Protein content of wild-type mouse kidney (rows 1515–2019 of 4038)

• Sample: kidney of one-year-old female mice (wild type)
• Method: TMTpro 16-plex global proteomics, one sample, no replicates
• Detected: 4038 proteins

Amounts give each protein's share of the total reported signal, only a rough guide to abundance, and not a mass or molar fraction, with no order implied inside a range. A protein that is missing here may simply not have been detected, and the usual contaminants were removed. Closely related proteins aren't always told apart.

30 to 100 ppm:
ATP-dependent translocase ABCB1 (Abcb1a); ATP-binding cassette sub-family F member 1 (Abcf1); Abl interactor 1 (Abi1); Acyl-CoA-binding domain-containing protein 5 (Acbd5); Acyl-coenzyme A thioesterase 1 (Acot1); Acetyl-coenzyme A thioesterase (Acot12); Acyl-coenzyme A thioesterase 3 (Acot3); Long-chain-fatty-acid--CoA ligase 4 (Acsl4); Acyl-coenzyme A synthetase ACSM5, mitochondrial (Acsm5); Beta-centractin (Actr1b); Disintegrin and metalloproteinase domain-containing protein 10 (Adam10); Adiponectin (Adipoq); Arf-GAP domain and FG repeat-containing protein 1 (Agfg1); Acylglycerol kinase, mitochondrial (Agk); Alkyldihydroxyacetonephosphate synthase, peroxisomal (Agps); Aminoacyl tRNA synthase complex-interacting multifunctional protein 1 (Aimp1); Aminoacyl tRNA synthase complex-interacting multifunctional protein 2 (Aimp2); 1,5-anhydro-D-fructose reductase (Akr1e2); CD166 antigen (Alcam); Aldehyde dehydrogenase X, mitochondrial (Aldh1b1); Alpha-1,3/1,6-mannosyltransferase ALG2 (Alg2); Rabankyrin-5 (Ankfy1); Ankyrin repeat domain-containing protein 17 (Ankrd17); AP-2 complex subunit sigma (Ap2s1); AP-3 complex subunit mu-1 (Ap3m1).
DNA repair nuclease/redox regulator APEX1 (Apex1); Methylthioribulose-1-phosphate dehydratase (Apip); Aquaporin-1 (Aqp1); ADP-ribosylation factor 6 (Arf6); ADP-ribosylation factor-like protein 1 (Arl1); Armadillo repeat-containing protein 1 (Armc1); Armadillo repeat-containing protein 10 (Armc10); Beta-arrestin-1 (Arrb1); Aspartate dehydrogenase domain-containing protein (Aspdh); Asporin (Aspn); Ubiquitin-like modifier-activating enzyme ATG7 (Atg7); Atlastin-2 (Atl2); Phospholipid-transporting ATPase 11C (Atp11c); Sodium/potassium-transporting ATPase subunit beta-3 (Atp1b3); Sarcoplasmic/endoplasmic reticulum calcium ATPase 3 (Atp2a3); V-type proton ATPase subunit C 2 (Atp6v1c2); Ataxin-2 (Atxn2); Cell death regulator Aven (Aven); Beta-2-microglobulin (B2m); BAR/IMD domain-containing adapter protein 2 (Baiap2); Bcl-2-like protein 1 (Bcl2l1); Dual E2 ubiquitin-conjugating enzyme/E3 ubiquitin-protein ligase BIRC6 (Birc6); Protein BRICK1 (Brk1); Mitotic checkpoint protein BUB3 (Bub3); Complement C5 (C5).
Carbonic anhydrase 12 (Ca12); Calcium-binding protein 39-like (Cab39l); Calcyclin-binding protein (Cacybp); Calcium/calmodulin-dependent protein kinase type II subunit delta (Camk2d); Caspase-3 (Casp3); Carbonyl reductase [NADPH] 3 (Cbr3); Cystathionine beta-synthase (Cbs); Leukocyte surface antigen CD47 (Cd47); CD5 antigen-like (Cd5l); CD81 antigen (Cd81); Cadherin-13 (Cdh13); Cadherin-2 (Cdh2); Cadherin-related family member 2 (Cdhr2); Cyclin-dependent kinase 5 (Cdk5); Phosphatidate cytidylyltransferase 2 (Cds2); CUGBP Elav-like family member 2 (Celf2); Mitochondrial intermembrane space import and assembly protein 40 (Chchd4); Charged multivesicular body protein 1B1 (Chmp1b1); Charged multivesicular body protein 5 (Chmp5); Cysteine and histidine-rich domain-containing protein 1 (Chordc1); Calcineurin B homologous protein 1 (Chp1); CDGSH iron-sulfur domain-containing protein 2 (Cisd2); Cytoskeleton-associated protein 4 (Ckap4); CLIP-associating protein 2 (Clasp2); Clathrin interactor 1 (Clint1).
ATP-dependent clpX-like chaperone, mitochondrial (Clpx); Clathrin light chain B (Cltb); CCR4-NOT transcription complex subunit 1 (Cnot1); Cytochrome c oxidase assembly factor 3 homolog, mitochondrial (Coa3); Cytochrome c oxidase assembly factor 7 (Coa7); Collagen alpha-1(XV) chain (Col15a1); Collagen alpha-2(IV) chain (Col4a2); Collagen alpha-6(VI) chain (Col6a6); Coatomer subunit epsilon (Cope); COP9 signalosome complex subunit 5 (Cops5); COP9 signalosome complex subunit 6 (Cops6); Coatomer subunit zeta-1 (Copz1); Ubiquinone biosynthesis O-methyltransferase, mitochondrial (Coq3); Ubiquinone biosynthesis monooxygenase COQ6, mitochondrial (Coq6); NADPH-dependent 3-demethoxyubiquinone 3-hydroxylase, mitochondrial (Coq7); Cytochrome c oxidase copper chaperone (Cox17); Carboxypeptidase N subunit 2 (Cpn2); Copine-1 (Cpne1); Copine-3 (Cpne3); Protein disulfide isomerase Creld2 (Creld2); Crk-like protein (Crkl); Cysteine and glycine-rich protein 2 (Csrp2); Catenin alpha-2 (Ctnna2); Cullin-2 (Cul2); Cullin-4A (Cul4a).
Cullin-5 (Cul5); Cytoplasmic FMR1-interacting protein 1 (Cyfip1); Sterol 26-hydroxylase, mitochondrial (Cyp27a1); Cytochrome P450 4A14 (Cyp4a14); CXXC motif containing zinc binding protein (Czib); Dystroglycan 1 (Dag1); Putative hydrolase DDAH2 (Ddah2); ATP-dependent RNA helicase DDX19A (Ddx19a); Protein DEK (Dek); Trans-1,2-dihydrobenzene-1,2-diol dehydrogenase (Dhdh); Dehydrogenase/reductase SDR family member 11 (Dhrs11); 2-oxoadipate dehydrogenase complex component E1 (Dhtkd1); Protein diaphanous homolog 1 (Diaph1); H/ACA ribonucleoprotein complex subunit DKC1 (Dkc1); Dematin (Dmtn); DnaJ homolog subfamily B member 4 (Dnajb4); DnaJ homolog subfamily C member 11 (Dnajc11); DnaJ homolog subfamily C member 8 (Dnajc8); Dedicator of cytokinesis protein 7 (Dock7); Dipeptidyl peptidase 4 (Dpp4); Dihydropyrimidinase-related protein 3 (Dpysl3); Developmentally-regulated GTP-binding protein 1 (Drg1); Developmentally-regulated GTP-binding protein 2 (Drg2); Dystonin (Dst); Dual specificity protein phosphatase 3 (Dusp3).
Cytoplasmic dynein 1 light intermediate chain 2 (Dync1li2); Dysferlin (Dysf); Eukaryotic translation initiation factor 1 (Eif1); Eukaryotic translation initiation factor 2A (Eif2a); Eukaryotic translation initiation factor 3 subunit H (Eif3h); Eukaryotic translation initiation factor 3 subunit K (Eif3k); Eukaryotic translation initiation factor 3 subunit M (Eif3m); Eukaryotic translation initiation factor 4E (Eif4e); Eukaryotic translation initiation factor 4H (Eif4h); Embigin (Emb); ER membrane protein complex subunit 1 (Emc1); EMILIN-1 (Emilin1); Echinoderm microtubule-associated protein-like 2 (Eml2); Endonuclease G, mitochondrial (Endog); Band 4.1-like protein 5 (Epb41l5); Epidermal growth factor receptor substrate 15 (Eps15); Endoplasmic reticulum aminopeptidase 1 (Erap1); ELKS/Rab6-interacting/CAST family member 1 (Erc1); Erlin-1 (Erlin1); ERO1-like protein alpha (Ero1a); Extended synaptotagmin-2 (Esyt2); Exocyst complex component 8 (Exoc8); Coagulation factor XIII A chain (F13a1); FAS-associated death domain protein (Fadd); Protein FAM114A2 (Fam114a2).
Constitutive coactivator of PPAR-gamma-like protein 1 (FAM120A); Protein FAM136A (Fam136a); FERM, ARHGEF and pleckstrin domain-containing protein 1 (Farp1); Fibulin-1 (Fbln1); Fibulin-5 (Fbln5); F-BAR domain only protein 2 (Fcho2); Adrenodoxin, mitochondrial (Fdx1); FAD synthase (Flad1); Protein flightless-1 homolog (Flii); Flotillin-1 (Flot1); Ketosamine-3-kinase (Fn3krp); Far upstream element-binding protein 1 (Fubp1); RNA-binding protein FXR1 (Fxr1); Lysosomal alpha-glucosidase (Gaa); Gamma-aminobutyric acid receptor-associated protein-like 2 (Gabarapl2); UDP-glucose 4-epimerase (Gale); Guanidinoacetate N-methyltransferase (Gamt); Guanylate-binding protein 2 (Gbp2); Glycine cleavage system H protein, mitochondrial (Gcsh); Glutamine--fructose-6-phosphate aminotransferase [isomerizing] 1 (Gfpt1); ADP-ribosylation factor-binding protein GGA1 (Gga1); Gamma-glutamylcyclotransferase (Ggct); Glutaredoxin-1 (Glrx); Glycolipid transfer protein (Gltp); Glycerate kinase (Glyctk).
Guanine nucleotide-binding protein subunit alpha-11 (Gna11); Guanine nucleotide-binding protein G(i) subunit alpha-3 (Gnai3); N-acetylglucosamine-6-sulfatase (Gns); Golgin subfamily A member 2 (Golga2); Alanine aminotransferase 1 (Gpt); Growth factor receptor-bound protein 2 (Grb2); Glutathione S-transferase Mu 7 (Gstm7); Guanylate cyclase soluble subunit alpha-1 (Gucy1a1); Beta-glucuronidase (Gusb); Histone H1.0 (H1-0); H-2 class I histocompatibility antigen, K-B alpha chain (H2-K1); Histone deacetylase 1 (Hdac1); Haloacid dehalogenase-like hydrolase domain-containing protein 3 (Hdhd3); Hepatocyte growth factor-regulated tyrosine kinase substrate (Hgs); Signal peptide peptidase (Hm13); Porphobilinogen deaminase (Hmbs); High mobility group protein HMG-I/HMG-Y (Hmga1); Non-histone chromosomal protein HMG-17 (Hmgn2); Heterogeneous nuclear ribonucleoprotein D-like (Hnrnpdl); Heterogeneous nuclear ribonucleoprotein L-like (Hnrnpll); Heterogeneous nuclear ribonucleoprotein U-like protein 1 (Hnrnpul1); Protein Hook homolog 3 (Hook3); Hippocalcin-like protein 1 (Hpcal1); GTPase HRas (Hras); Estradiol 17-beta-dehydrogenase 11 (Hsd17b11).
17-beta-hydroxysteroid dehydrogenase 13 (Hsd17b13); Heat shock-related 70 kDa protein 2 (Hspa2); Protein HTATIP2 (Htatip2); Serine protease HTRA2, mitochondrial (Htra2); E3 ubiquitin-protein ligase HUWE1 (Huwe1); Isoleucine--tRNA ligase, cytoplasmic (Iars1); Interleukin enhancer-binding factor 3 (Ilf3); Inosine-5'-monophosphate dehydrogenase 2 (Impdh2); Inhibitor of carbonic anhydrase (Inhca); Inositol polyphosphate 1-phosphatase (Inpp1); Importin-7 (Ipo7); Inositol-3-phosphate synthase 1 (Isyna1); Integrin alpha-3 (Itga3); Integrin alpha-V (Itgav); KN motif and ankyrin repeat domain-containing protein 2 (Kank2); Kinesin light chain 1 (Klc1); Ragulator complex protein LAMTOR3 (Lamtor3); Probable leucine--tRNA ligase, mitochondrial (Lars2); Delta(14)-sterol reductase LBR (Lbr); Galectin-3 (Lgals3); LIM domain-containing protein 1 (Limd1); LIM and senescent cell antigen-like-containing domain protein 1 (Lims1); Protein lin-7 homolog A (Lin7a); Vesicular integral-membrane protein VIP36 (Lman2); LIM and cysteine-rich domains protein 1 (Lmcd1).
Leucyl-cystinyl aminopeptidase (Lnpep); Protein LSM12 (Lsm12); U6 snRNA-associated Sm-like protein LSm7 (Lsm7); Lactotransferrin (Ltf); Putative RNA-binding protein Luc7-like 2 (Luc7l2); Tyrosine-protein kinase Lyn (Lyn); Protein mago nashi homolog 2 (Magohb); Lysosomal alpha-mannosidase (Man2b1); Mesencephalic astrocyte-derived neurotrophic factor (Manf); Dual specificity mitogen-activated protein kinase kinase 2 (Map2k2); Dual specificity mitogen-activated protein kinase kinase 4 (Map2k4); Ensconsin (Map7); Microtubule-associated protein RP/EB family member 1 (Mapre1); Microtubule-associated protein RP/EB family member 2 (Mapre2); Microtubule-associated protein RP/EB family member 3 (Mapre3); Methionine adenosyltransferase 2 subunit beta (Mat2b); Muscleblind-like protein 1 (Mbnl1); Calcium uniporter protein, mitochondrial (Mcu); LRP chaperone MESD (Mesd); Mitofusin-1 (Mfn1); Transport and Golgi organization protein 1 homolog (Mia3); MOB kinase activator 1B (Mob1b); Mannosyl-oligosaccharide glucosidase (Mogs); Mannose-P-dolichol utilization defect 1 protein (Mpdu1); Large ribosomal subunit protein bL21m (Mrpl21).
Large ribosomal subunit protein mL37 (Mrpl37); Large ribosomal subunit protein mL39 (Mrpl39); Small ribosomal subunit protein bS1m (Mrps28); Large ribosomal subunit protein mL65 (Mrps30); Cytochrome b (Mt-Cyb); Metastasis-associated protein MTA2 (Mta2); ATP synthase F(0) complex subunit 8 (Mtatp8); Protein LYRIC (Mtdh); Mitochondrial fission regulator 1-like (Mtfr1l); NADH-ubiquinone oxidoreductase chain 5 (Mtnd5); Serine/threonine-protein kinase mTOR (Mtor); Myotrophin (Mtpn); Diphosphomevalonate decarboxylase (Mvd); Myb-binding protein 1A (Mybbp1a); c-Myc-binding protein (Mycbp); Unconventional myosin-VIIb (Myo7b); Myoferlin (Myof); Alpha-N-acetylgalactosaminidase (Naga); Nicotinate phosphoribosyltransferase (Naprt); Nicastrin (Ncstn); Protein NDRG2 (Ndrg2); Protein NDRG3 (Ndrg3); NADH dehydrogenase [ubiquinone] 1 alpha subcomplex assembly factor 2 (Ndufaf2); NADH dehydrogenase [ubiquinone] 1 alpha subcomplex assembly factor 3 (Ndufaf3); NADH dehydrogenase [ubiquinone] 1 alpha subcomplex assembly factor 4 (Ndufaf4).
Protein arginine methyltransferase NDUFAF7, mitochondrial (Ndufaf7); NFU1 iron-sulfur cluster scaffold homolog, mitochondrial (Nfu1); Na(+)/H(+) exchange regulatory cofactor NHE-RF2 (Nherf2); Protein Niban 1 (Niban1); Protein Niban 2 (Niban2); Nischarin (Nisch); Neurolysin, mitochondrial (Nln); NLR family member X1 (Nlrx1); Glycylpeptide N-tetradecanoyltransferase 1 (Nmt1); Nuclear protein localization protein 4 homolog (Nploc4); Sterol-4-alpha-carboxylate 3-dehydrogenase, decarboxylating (Nsdhl); Nuclear ubiquitous casein and cyclin-dependent kinase substrate 1 (Nucks1); OCIA domain-containing protein 1 (Ociad1); UDP-N-acetylglucosamine--peptide N-acetylglucosaminyltransferase 110 kDa subunit (Ogt); Protein OS-9 (Os9); Oxidoreductase NAD-binding domain-containing protein 1 (Oxnad1); 3-oxoacyl-[acyl-carrier-protein] synthase, mitochondrial (Oxsm); Ig gamma-2A chain C region secreted form (P01864); Ig heavy chain V region AC38 205.12 (P06330); Protein kinase C and casein kinase II substrate protein 3 (Pacsin3); Poly [ADP-ribose] polymerase 1 (Parp1); Protein PBDC1 (Pbdc1); PEST proteolytic signal-containing nuclear protein (Pcnp); Prenylcysteine oxidase 1 (Pcyox1); 28 kDa heat- and acid-stable phosphoprotein (Pdap1).
Programmed cell death protein 6 (Pdcd6); cGMP-dependent 3',5'-cyclic phosphodiesterase (Pde2a); [Pyruvate dehydrogenase (acetyl-transferring)] kinase isozyme 1, mitochondrial (Pdk1); [Pyruvate dehydrogenase (acetyl-transferring)] kinase isozyme 3, mitochondrial (Pdk3); PDZ and LIM domain protein 1 (Pdlim1); PDZ and LIM domain protein 3 (Pdlim3); Sister chromatid cohesion protein PDS5 homolog B (Pds5b); Platelet endothelial cell adhesion molecule (Pecam1); Phosphoribosylformylglycinamidine synthase (Pfas); Prefoldin subunit 1 (Pfdn1); Prefoldin subunit 6 (Pfdn6); Phosphoglucomutase-like protein 5 (Pgm5); D-3-phosphoglycerate dehydrogenase (Phgdh); Serine/threonine-protein kinase N1 (Pkn1); 1-phosphatidylinositol 4,5-bisphosphate phosphodiesterase beta-3 (Plcb3); Plexin-B2 (Plxnb2); Polyribonucleotide nucleotidyltransferase 1, mitochondrial (Pnpt1); Serum paraoxonase/lactonase 3 (Pon3); Phosphopantothenate--cysteine ligase (Ppcs); Protein phosphatase 1A (Ppm1a); Protein phosphatase methylesterase 1 (Ppme1); Serine/threonine-protein phosphatase 2A 55 kDa regulatory subunit B alpha isoform (Ppp2r2a); Serine/threonine-protein phosphatase 2A 56 kDa regulatory subunit gamma isoform (Ppp2r5c); Serine/threonine-protein phosphatase 6 catalytic subunit (Ppp6c); Palmitoyl-protein thioesterase 1 (Ppt1).
5'-AMP-activated protein kinase catalytic subunit alpha-2 (Prkaa2); Protein kinase C delta type (Prkcd); Pre-mRNA-processing factor 19 (Prpf19); Pre-mRNA-processing factor 40 homolog A (Prpf40a); Peripherin (Prph); Ribose-phosphate pyrophosphokinase 1 (Prps1); Phosphoribosyl pyrophosphate synthase-associated protein 2 (Prpsap2); Proteasome subunit beta type-7 (Psmb7); 26S proteasome non-ATPase regulatory subunit 14 (Psmd14); 26S proteasome non-ATPase regulatory subunit 7 (Psmd7); 26S proteasome non-ATPase regulatory subunit 8 (Psmd8); Proteasome activator complex subunit 2 (Psme2); Proteasome activator complex subunit 3 (Psme3); Polypyrimidine tract-binding protein 3 (Ptbp3); Focal adhesion kinase 1 (Ptk2); Tyrosine-protein phosphatase non-receptor type 11 (Ptpn11); Tyrosine-protein phosphatase non-receptor type 23 (Ptpn23); 6-pyruvoyl tetrahydrobiopterin synthase (Pts); Poly(U)-binding-splicing factor PUF60 (Puf60); Transcriptional regulator protein Pur-beta (Purb); Apoptosis-associated speck-like protein containing a CARD (Pycard); UPF0598 protein C8orf82 homolog (Q8VE95); Rab11 family-interacting protein 5 (Rab11fip5); Rab-3A-interacting protein (Rab3ip); Ras-related protein Rab-8A (Rab8a).
Rab GTPase-activating protein 1 (Rabgap1); Rap1 GTPase-activating protein 1 (Rap1gap); Ras-related protein Rap-2b (Rap2b); RNA-binding protein 14 (Rbm14); RNA-binding protein 3 (Rbm3); RNA-binding protein 39 (Rbm39); RNA binding motif protein, X-linked-like-1 (Rbmxl1); Retinol-binding protein 4 (Rbp4); Regulator of chromosome condensation (Rcc1); Reticulocalbin-2 (Rcn2); Retinol dehydrogenase 14 (Rdh14); Retinol dehydrogenase 16 (Rdh16); RAB11-binding protein RELCH (Relch); Protein RER1 (Rer1); Oligoribonuclease, mitochondrial (Rexo2); Rho-related GTP-binding protein RhoG (Rhog); Mitochondrial Rho GTPase 2 (Rhot2); Antiviral innate immune response receptor RIG-I (Rigi); Rho-associated protein kinase 1 (Rock1); Rho-associated protein kinase 2 (Rock2); Protein XRP2 (Rp2); Large ribosomal subunit protein eL13 (Rpl13); Large ribosomal subunit protein eL15 (Rpl15); Large ribosomal subunit protein uL22 (Rpl17); Large ribosomal subunit protein eL22 (Rpl22).
Large ribosomal subunit protein eL24 (Rpl24); Large ribosomal subunit protein eL28 (Rpl28); Large ribosomal subunit protein eL29 (Rpl29); Large ribosomal subunit protein eL37 (Rpl37); Large ribosomal subunit protein eL6 (Rpl6); Large ribosomal subunit protein uL30 (Rpl7); Large ribosomal subunit protein eL8 (Rpl7a); Large ribosomal subunit protein uL2 (Rpl8); Small ribosomal subunit protein uS17 (Rps11); Small ribosomal subunit protein uS11 (Rps14); Small ribosomal subunit protein eS25 (Rps25); Small ribosomal subunit protein eS26 (Rps26); Ras-related protein R-Ras2 (Rras2); RNA 3'-terminal phosphate cyclase (RtcA); RWD domain-containing protein 1 (Rwdd1); Protein S100-A10 (S100a10); Protein S100-A6 (S100a6); SUMO-activating enzyme subunit 1 (Sae1); SAP domain-containing ribonucleoprotein (Sarnp); Serine--tRNA ligase, mitochondrial (Sars2); Ribosome maturation protein SBDS (Sbds); Secretory carrier-associated membrane protein 1 (Scamp1); Saccharopine dehydrogenase-like oxidoreductase (Sccpdh); Protein scribble homolog (Scrib); Secernin-2 (Scrn2).
Secernin-3 (Scrn3); L-serine dehydratase/L-threonine deaminase (Sds); Protein SEC13 homolog (Sec13); SEC23-interacting protein (Sec23ip); Selenoprotein F (Selenof); Septin-4 (Septin4); Serine protease inhibitor A3M (Serpina3m); Actin-histidine N-methyltransferase (Setd3); 14-3-3 protein sigma (Sfn); Sideroflexin-5 (Sfxn5); Endophilin-B1 (Sh3glb1); NAD-dependent protein deacylase sirtuin-5, mitochondrial (Sirt5); Solute carrier family 12 member 2 (Slc12a2); Monocarboxylate transporter 1 (Slc16a1); Solute carrier family 22 member 4 (Slc22a4); Sodium/calcium exchanger 1 (Slc8a1); SRA stem-loop-interacting RNA-binding protein, mitochondrial (Slirp); STE20-like serine/threonine-protein kinase (Slk); Sarcolemmal membrane-associated protein (Slmap); SAFB-like transcription modulator (Sltm); Small acidic protein (Smap); Stromal membrane-associated protein 2 (Smap2); Cyclic GMP-AMP phosphodiesterase SMPDL3A (Smpdl3a); Smoothelin (Smtn); Synaptosomal-associated protein 23 (Snap23).
Synaptosomal-associated protein 47 (Snap47); U1 small nuclear ribonucleoprotein A (Snrpa); U1 small nuclear ribonucleoprotein C (Snrpc); Small nuclear ribonucleoprotein Sm D2 (Snrpd2); Small nuclear ribonucleoprotein Sm D3 (Snrpd3); Beta-2-syntrophin (Sntb2); Sorting nexin-12 (Snx12); Sorting nexin-27 (Snx27); C-Jun-amino-terminal kinase-interacting protein 4 (Spag9); Signal peptidase complex subunit 2 (Spcs2); Cytospin-B (Specc1); Signal recognition particle subunit SRP54 (Srp54); Signal recognition particle subunit SRP68 (Srp68); Signal recognition particle receptor subunit alpha (Srpra); Signal recognition particle receptor subunit beta (Srprb); Serine/arginine-rich splicing factor 4 (Srsf4); Serine/arginine-rich splicing factor 6 (Srsf6); Translocon-associated protein subunit alpha (Ssr1); Translocon-associated protein subunit delta (Ssr4); FACT complex subunit SSRP1 (Ssrp1); StAR-related lipid transfer protein 5 (Stard5); Signal transducer and activator of transcription 1 (Stat1); Signal transducer and activator of transcription 3 (Stat3); Signal transducer and activator of transcription 5A (Stat5a); Serine/threonine-protein kinase 24 (Stk24).
Serine/threonine-protein kinase 4 (Stk4); Stomatin (Stom); Syntaxin-12 (Stx12); Protein SGT1 homolog (Sugt1); Small ubiquitin-related modifier 2 (Sumo2); Transcription elongation factor SPT5 (Supt5h); Synapse-associated protein 1 (Syap1); Synaptopodin (Synpo); Tubulin-specific chaperone A (Tbca); Tubulin-folding cofactor B (Tbcb); Treacle protein (Tcof1); Transferrin receptor protein 1 (Tfrc); THUMP domain-containing protein 1 (Thumpd1); Nucleolysin TIAR (Tial1); Mitochondrial import inner membrane translocase subunit Tim10 (Timm10); Mitochondrial import inner membrane translocase subunit Tim9 (Timm9); Transmembrane 9 superfamily member 3 (Tm9sf3); Transmembrane protein 33 (Tmem33); Tumor necrosis factor alpha-induced protein 8 (Tnfaip8); 182 kDa tankyrase-1-binding protein (Tnks1bp1); Target of Myb1 membrane trafficking protein (Tom1); Mitochondrial import receptor subunit TOM40 homolog (Tomm40); Tripeptidyl-peptidase 1 (Tpp1); Transformer-2 protein homolog beta (Tra2b); Translin (Tsn).
Tubulin--tyrosine ligase-like protein 12 (Ttll12); Tubulin beta-1 chain (Tubb1); Beta-taxilin (Txlnb); Thioredoxin, mitochondrial (Txn2); U2 snRNP-associated SURP motif-containing protein (U2surp); Ubiquitin-like modifier-activating enzyme 5 (Uba5); Ubiquitin-like modifier-activating enzyme 6 (Uba6); Ubiquitin-associated domain-containing protein 1 (Ubac1); Ubiquitin-conjugating enzyme E2 K (Ube2k); Ubiquitin carboxyl-terminal hydrolase isozyme L5 (Uchl5); Ubiquitin-fold modifier 1 (Ufm1); UDP-glucuronosyltransferase 1A7 (Ugt1a7); Uridine 5'-monophosphate synthase (Umps); Ubiquitin carboxyl-terminal hydrolase 15 (Usp15); Ubiquitin carboxyl-terminal hydrolase 24 (Usp24); Ubiquitin carboxyl-terminal hydrolase 4 (Usp4); Ubiquitin carboxyl-terminal hydrolase 47 (Usp47); Protein VAC14 homolog (Vac14); Vesicle-associated membrane protein 8 (Vamp8); Prefoldin subunit 3 (Vbp1); Pantetheinase (Vnn1); Vacuolar protein sorting-associated protein 45 (Vps45); Vitronectin (Vtn); von Willebrand factor (Vwf); Actin-binding protein WASF2 (Wasf2).
WD repeat- and FYVE domain-containing protein 4 (Wdfy4); WD repeat-containing protein 7 (Wdr7); Y-box-binding protein 3 (Ybx3); ATP-dependent zinc metalloprotease YME1L1 (Yme1l1); Zyxin (Zyx).